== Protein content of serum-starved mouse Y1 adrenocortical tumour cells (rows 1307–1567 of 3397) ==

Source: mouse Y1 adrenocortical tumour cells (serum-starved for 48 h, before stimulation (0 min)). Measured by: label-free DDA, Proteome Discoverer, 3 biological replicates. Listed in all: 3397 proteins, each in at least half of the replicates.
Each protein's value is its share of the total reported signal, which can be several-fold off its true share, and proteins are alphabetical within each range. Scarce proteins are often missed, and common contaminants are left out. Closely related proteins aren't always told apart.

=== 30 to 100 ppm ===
- 4931406C07Rik
- Abcb1b
- Abcc1
- Abhd10
- Abracl
- Acadsb
- Acbd3
- Acot2
- Acp1
- Acp6
- Ado
- Ahcyl2
- Akr1c18
- Anp32e
- Anxa7
- Ap1b1
- Ap1g1
- Apmap
- Arl1
- Armc10
- Arpc5
- As3mt
- Asl
- Atl2
- Atp5mj
- B2m
- Bag3
- Bag6
- Bcap29
- Bysl
- Bzw1
- C1s1
- Cacna2d1
- Camk2d
- Cdh2
- Cndp2
- Cntnap1
- Coa7
- Cops2
- Cops4
- Copz1
- Coq3
- Coq7
- Coq9
- Cox7a2l
- Cpsf6
- Creld2
- Crtap
- Cryab
- Cryzl2
- Csnk2b
- Cstf2
- Dbnl
- Dctn2
- Ddx24
- Ddx54
- Ddx56
- Degs1
- Dek
- Dhcr7
- Dhrs7
- Dnaja3
- Dnajc10
- Dnajc11
- Drg1
- Ece1
- Eci2
- Eif3k
- Eif5
- Elob
- Emc2
- Emc8
- Emd
- Erlin1
- Ero1a
- Esyt1
- Ewsr1
- Exosc9
- Far1
- Fars2
- Farsa
- Fech
- Fgfr1op2
- Galk1
- Gba1
- Gcat
- Gcdh
- Gdi1
- Glo1
- Glrx3
- Gnas
- Gnpda1
- H2bc26
- Hacd3
- Hip1
- Hnrnph2
- Ifitm3
- Ilk
- Impa1
- Inf2
- Itgb5
- Itpr3
- Kank2
- Kdsr
- Kpna2
- Krr1
- L2hgdh
- Lamb1
- Lamtor1
- Larp4
- Larp7
- Lmnb2
- Lsm8
- Luc7l3
- Magt1
- Man2b2
- Map1b
- Map2k1
- Mcat
- Metap2
- Mia3
- Mospd2
- Mpv17
- Mrpl1
- Mrpl11
- Mrpl17
- Mrpl3
- Mrps22
- Mrps23
- Mrps28
- Mrps35
- Mrps5
- Mrto4
- Mta2
- Mtch1
- Mvp
- Myo5a
- Naxd
- Ncstn
- Ndufa2
- Ndufb11
- Ndufs5
- Nfkb2
- Nhp2
- Nit2
- Nmt1
- Noc2l
- Nop10
- Nop14
- Nqo2
- Nup133
- Nutf2
- Ormdl2
- Osbp
- Pabpn1
- Pafah1b1
- Pafah1b2
- Pak2
- Pam16
- Pbrm1
- Pcmt1
- Pdcd6
- Pex14
- Pfdn1
- Phpt1
- Pin1
- Pitpna
- Plxnb2
- Pml
- Pnp
- Polr2a
- Polr2b
- Ppp1cb
- Prpf4
- Prph
- Psph
- Ptgfrn
- Pura
- Purb
- Pyroxd2
- Rab34
- Rab35
- Rabep1
- Rad23b
- Rae1
- Rars2
- Rbbp9
- Reep5
- Rhot1
- Rmdn3
- Rnf2
- Rnf213
- Rnmt
- Rpl7l1
- Rrp9
- S100a4
- Sae1
- Sap18
- Sar1b
- Sccpdh
- Sec61g
- Septin11
- Serpinb1a
- Sf1
- Sf3a2
- Sin3a
- Slc12a9
- Sltm
- Smarce1
- Smc2
- Snrpc
- Snrpf
- Sntb2
- Sptlc1
- Srp68
- Srprb
- Stat1
- Stxbp2
- Stxbp3
- Sun1
- Sun2
- Suox
- Supt5h
- Sympk
- Tbca
- Tbk1
- Tbl3
- Tcerg1
- Tex10
- Tfam
- Timm23
- Timm29
- Timm8b
- Tm9sf4
- Tmlhe
- Tmx2
- Tomm34
- Tomm6
- Tor1b
- Trpv2
- Twf1
- Txn2
- Txndc17
- Txnl1
- Txnrd1
- Uba2
- Ube2d3
- Ube2i
- Ubl4a
- Ubxn1
- Ubxn4
- Ufl1
- Uqcr10
- Uso1
- Vamp8
- Vwa8
- Wars1
- Yars2
- Zfr
- Znf326
- Znf638